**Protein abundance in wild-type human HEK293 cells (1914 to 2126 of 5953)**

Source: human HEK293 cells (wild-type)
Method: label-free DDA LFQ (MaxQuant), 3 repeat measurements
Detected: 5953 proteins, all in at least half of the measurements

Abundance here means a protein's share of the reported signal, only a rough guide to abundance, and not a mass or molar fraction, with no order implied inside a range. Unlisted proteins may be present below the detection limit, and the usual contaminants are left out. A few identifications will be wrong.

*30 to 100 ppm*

| gene | description |
| --- | --- |
| AARS2 | Alanine--tRNA ligase, mitochondrial |
| ABCB6 | ATP-binding cassette sub-family B member 6 |
| ABCF2 | ATP-binding cassette sub-family F member 2 |
| ACAD9 | Complex I assembly factor ACAD9, mitochondrial |
| ACBD3 | Golgi resident protein GCP60 |
| ADD1 | Alpha-adducin |
| ADISSP | Adipose-secreted signaling protein |
| ADNP | Activity-dependent neuroprotector homeobox protein |
| AHCTF1 | Protein ELYS |
| AHCYL1 | S-adenosylhomocysteine hydrolase-like protein 1 |
| AKR1B1 | Aldo-keto reductase family 1 member B1 |
| AP2M1 | AP-2 complex subunit mu |
| APEH | Acylamino-acid-releasing enzyme |
| ARMC6 | Armadillo repeat-containing protein 6 |
| ARPC5L | Actin-related protein 2/3 complex subunit 5-like protein |
| ASAH1 | Acid ceramidase |
| ATP13A1 | Endoplasmic reticulum transmembrane helix translocase |
| ATP6V0D1 | V-type proton ATPase subunit d 1 |
| ATXN10 | Ataxin-10 |
| AURKB | Aurora kinase B |
| BAX | Apoptosis regulator BAX |
| BLM | RecQ-like DNA helicase BLM |
| BUD31 | Protein BUD31 homolog |
| CALD1 | Caldesmon |
| CARM1 | Histone-arginine methyltransferase CARM1 |
| CBR3 | Carbonyl reductase [NADPH] 3 |
| CD9 | CD9 antigen |
| CDV3 | Protein CDV3 homolog |
| CELF1 | CUGBP Elav-like family member 1 |
| CFAP20 | Cilia- and flagella-associated protein 20 |
| CFDP1 | Craniofacial development protein 1 |
| CHAMP1 | Chromosome alignment-maintaining phosphoprotein 1 |
| CLPB | Mitochondrial disaggregase |
| CMYA5 | Cardiomyopathy-associated protein 5 |
| CNOT1 | CCR4-NOT transcription complex subunit 1 |
| CNPY3 | Protein canopy homolog 3 |
| COASY | Bifunctional coenzyme A synthase |
| COPG2 | Coatomer subunit gamma-2 |
| COPZ1 | Coatomer subunit zeta-1 |
| COQ8B | Atypical kinase COQ8B, mitochondrial |
| CPSF3 | Cleavage and polyadenylation specificity factor subunit 3 |
| CSK | Tyrosine-protein kinase CSK |
| CTCF | Transcriptional repressor CTCF |
| CUL3 | Cullin-3 |
| DDX24 | ATP-dependent RNA helicase DDX24 |
| DERL2 | Derlin-2 |
| DFFA | DNA fragmentation factor subunit alpha |
| DHFR | Dihydrofolate reductase |
| DNAJB6 | DnaJ homolog subfamily B member 6 |
| DNAJC9 | DnaJ homolog subfamily C member 9 |
| DNMT1 | DNA (cytosine-5)-methyltransferase 1 |
| DOCK8 | Dedicator of cytokinesis protein 8 |
| DPP3 | Dipeptidyl peptidase 3 |
| DPYSL3 | Dihydropyrimidinase-related protein 3 |
| DR1 | Protein Dr1 |
| DST | Dystonin |
| EEA1 | Early endosome antigen 1 |
| EFHD1 | EF-hand domain-containing protein D1 |
| EIF4G2 | Eukaryotic translation initiation factor 4 gamma 2 |
| EPCAM | Epithelial cell adhesion molecule |
| ERAL1 | GTPase Era, mitochondrial |
| ERGIC3 | Endoplasmic reticulum-Golgi intermediate compartment protein 3 |
| ESF1 | ESF1 homolog |
| EXOSC6 | Exosome complex component MTR3 |
| FANCI | Fanconi anemia group I protein |
| FKBP5 | Peptidyl-prolyl cis-trans isomerase FKBP5 |
| FMR1 | Fragile X messenger ribonucleoprotein 1 |
| GAA | Lysosomal alpha-glucosidase |
| GADD45GIP1 | Large ribosomal subunit protein mL64 |
| GEMIN4 | Gem-associated protein 4 |
| GHITM | Growth hormone-inducible transmembrane protein |
| GIPC1 | PDZ domain-containing protein GIPC1 |
| GM2A | Ganglioside GM2 activator |
| GPD1L | Glycerol-3-phosphate dehydrogenase 1-like protein |
| GUK1 | Guanylate kinase |
| H1-0 | Histone H1.0 |
| HACL1 | 2-hydroxyacyl-CoA lyase 1 |
| HDGFL3 | Hepatoma-derived growth factor-related protein 3 |
| HEBP1 | Heme-binding protein 1 |
| HIGD1A/HIGD1C | HIG1 domain family member 1A, mitochondrial |
| HMG20A | High mobility group protein 20A |
| HSDL2 | Hydroxysteroid dehydrogenase-like protein 2 |
| HSF1 | Heat shock factor protein 1 |
| HSPA12A | Heat shock 70 kDa protein 12A |
| HSPA13 | Heat shock 70 kDa protein 13 |
| HSPA4L | Heat shock 70 kDa protein 4L |
| IDH3G | Isocitrate dehydrogenase [NAD] subunit gamma, mitochondrial |
| IGF2BP2 | Insulin-like growth factor 2 mRNA-binding protein 2 |
| IGF2R | Cation-independent mannose-6-phosphate receptor |
| IMP3 | U3 small nucleolar ribonucleoprotein protein IMP3 |
| IQGAP2 | Ras GTPase-activating-like protein IQGAP2 |
| ISOC2 | Isochorismatase domain-containing protein 2 |
| JAGN1 | Protein jagunal homolog 1 |
| KGD4 | Alpha-ketoglutarate dehydrogenase component 4 |
| KLC2 | Kinesin light chain 2 |
| KLC4 | Kinesin light chain 4 |
| KPNA1 | Importin subunit alpha-5 |
| LEMD3 | Inner nuclear membrane protein Man1 |
| LSM12 | Protein LSM12 |
| LTV1 | Protein LTV1 homolog |
| MAGT1 | Dolichyl-diphosphooligosaccharide--protein glycosyltransferase subunit MAGT1 |
| MAK16 | Protein MAK16 homolog |
| MAN2B1 | Lysosomal alpha-mannosidase |
| MCAT | Malonyl-CoA-acyl carrier protein transacylase, mitochondrial |
| MDN1 | Midasin |
| MGST3 | Glutathione S-transferase 3, mitochondrial |
| MIPEP | Mitochondrial intermediate peptidase |
| MKKS | Alternative protein MKKS |
| MMTAG2 | Multiple myeloma tumor-associated protein 2 |
| MORF4L1 | Mortality factor 4-like protein 1 |
| MOV10 | Helicase MOV-10 |
| MRPL10 | Large ribosomal subunit protein uL10m |
| MRPL30 | Large ribosomal subunit protein uL30m |
| MRPS14 | Small ribosomal subunit protein uS14m |
| MSH6 | DNA mismatch repair protein Msh6 |
| MT-ND1 | NADH-ubiquinone oxidoreductase chain 1 |
| MYEF2 | Myelin expression factor 2 |
| MYO9B | Unconventional myosin-IXb |
| NADK2 | NAD kinase 2, mitochondrial |
| NCAM1 | Neural cell adhesion molecule 1 |
| NCBP1 | Nuclear cap-binding protein subunit 1 |
| NDUFB1 | NADH dehydrogenase [ubiquinone] 1 beta subcomplex subunit 1 |
| NDUFB8 | NADH dehydrogenase [ubiquinone] 1 beta subcomplex subunit 8, mitochondrial |
| NFU1 | NFU1 iron-sulfur cluster scaffold homolog, mitochondrial |
| NIPSNAP3A | Protein NipSnap homolog 3A |
| NLE1 | Notchless protein homolog 1 |
| NOL10 | Nucleolar protein 10 |
| NUP88 | Nuclear pore complex protein Nup88 |
| OGDH | 2-oxoglutarate dehydrogenase complex component E1 |
| P4HA1 | Prolyl 4-hydroxylase subunit alpha-1 |
| PAIP1 | Polyadenylate-binding protein-interacting protein 1 |
| PAM16 | Mitochondrial import inner membrane translocase subunit TIM16 |
| PDCD2L | Programmed cell death protein 2-like |
| PDCL3 | Phosducin-like protein 3 |
| PEX14 | Peroxisomal membrane protein PEX14 |
| PGM2 | Phosphopentomutase |
| PHIP | PH-interacting protein |
| PKP2 | Plakophilin-2 |
| POFUT1 | GDP-fucose protein O-fucosyltransferase 1 |
| POLA1 | DNA polymerase alpha catalytic subunit |
| POLR1B | DNA-directed RNA polymerase I subunit RPA2 |
| POLR1D | DNA-directed RNA polymerases I and III subunit RPAC2 |
| POLR2C | DNA-directed RNA polymerase II subunit RPB3 |
| POLRMT | DNA-directed RNA polymerase, mitochondrial |
| PON2 | Serum paraoxonase/arylesterase 2 |
| PPAT | Amidophosphoribosyltransferase |
| PPP1R14B | Protein phosphatase 1 regulatory subunit 14B |
| PPP2R2A | Serine/threonine-protein phosphatase 2A 55 kDa regulatory subunit B alpha isoform |
| PPP2R5D | Serine/threonine-protein phosphatase 2A 56 kDa regulatory subunit delta isoform |
| PREB | Guanine nucleotide-exchange factor SEC12 |
| PRKRA | Interferon-inducible double-stranded RNA-dependent protein kinase activator A |
| PRUNE1 | Exopolyphosphatase PRUNE1 |
| PRXL2A | Peroxiredoxin-like 2A |
| PSPH | Phosphoserine phosphatase |
| PTK7 | Inactive tyrosine-protein kinase 7 |
| PUM1 | Pumilio homolog 1 |
| PUS1 | Pseudouridylate synthase 1 homolog |
| RACGAP1 | Rac GTPase-activating protein 1 |
| RAD21 | Double-strand-break repair protein rad21 homolog |
| RBM12B | RNA-binding protein 12B |
| RBM22 | Pre-mRNA-splicing factor RBM22 |
| RBM34 | RNA-binding protein 34 |
| RFC4 | Replication factor C subunit 4 |
| RFC5 | Replication factor C subunit 5 |
| RMDN1 | Regulator of microtubule dynamics protein 1 |
| RMDN3 | Regulator of microtubule dynamics protein 3 |
| RRM1 | Ribonucleoside-diphosphate reductase large subunit |
| RRP9 | U3 small nucleolar RNA-interacting protein 2 |
| RSL24D1 | Probable ribosome biogenesis protein RLP24 |
| S100A13 | Protein S100-A13 |
| SCAF1 | Splicing factor, arginine/serine-rich 19 |
| SCAF4 | SR-related and CTD-associated factor 4 |
| SCFD1 | Sec1 family domain-containing protein 1 |
| SEC23A | Protein transport protein Sec23A |
| SEC31A | Protein transport protein Sec31A |
| SEC61G | Protein transport protein Sec61 subunit gamma |
| SELENOI | Ethanolaminephosphotransferase 1 |
| SENP3 | Sentrin-specific protease 3 |
| SERPINB6 | Serpin B6 |
| SH3GL1 | Endophilin-A2 |
| SLC7A5 | Large neutral amino acids transporter small subunit 1 |
| SMARCB1 | SWI/SNF-related matrix-associated actin-dependent regulator of chromatin subfamily B member 1 |
| SMARCE1 | SWI/SNF-related matrix-associated actin-dependent regulator of chromatin subfamily E member 1 |
| SMPD4 | Sphingomyelin phosphodiesterase 4 |
| SNX5 | Sorting nexin-5 |
| SOAT1 | Sterol O-acyltransferase 1 |
| SPCS3 | Signal peptidase complex subunit 3 |
| SPEN | Msx2-interacting protein |
| SPPL2A | Signal peptide peptidase-like 2A |
| SRP72 | Signal recognition particle subunit SRP72 |
| STRN3 | Striatin-3 |
| SYMPK | Symplekin |
| TASOR | Protein TASOR |
| TCEA1 | Transcription elongation factor A protein 1 |
| THOP1 | Thimet oligopeptidase |
| TJP1 | Tight junction protein 1 |
| TMA16 | Translation machinery-associated protein 16 |
| TMED5 | Transmembrane emp24 domain-containing protein 5 |
| TMOD3 | Tropomodulin-3 |
| TMT1A | Thiol S-methyltransferase TMT1A |
| TRIAP1 | TP53-regulated inhibitor of apoptosis 1 |
| TUT4 | Terminal uridylyltransferase 4 |
| UBE2S | Ubiquitin-conjugating enzyme E2 S |
| UBL4A | Ubiquitin-like protein 4A |
| UBXN1 | UBX domain-containing protein 1 |
| UFC1 | Ubiquitin-fold modifier-conjugating enzyme 1 |
| UFL1 | E3 UFM1-protein ligase 1 |
| USP36 | Ubiquitin carboxyl-terminal hydrolase 36 |
| VAMP8 | Vesicle-associated membrane protein 8 |
| VPS4A | Vacuolar protein sorting-associated protein 4A |
| XPOT | Exportin-T |
| ZNF428 | Zinc finger protein 428 |
| ZNFX1 | NFX1-type zinc finger-containing protein 1 |